Cep350 – Centrosomal protein 350, Rattus norvegicus [F1LPD3]

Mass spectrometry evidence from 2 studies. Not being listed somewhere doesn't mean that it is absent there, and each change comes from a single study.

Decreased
neonatal rat ventricular myocytes in culture; Tbx18 transduction vs GFP transduction: 1.4x (n=5)

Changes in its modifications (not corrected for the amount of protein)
S1255 and/or S1258 phosphorylation (F1LPD3): differentiated rat L6 myotubes; aripiprazole vs untreated: 1.8x higher (n=4)
S1255 and/or S1258 phosphorylation (F1LPD3): differentiated rat L6 myotubes; hyperosmotic stress vs untreated: 2.8x higher (n=3)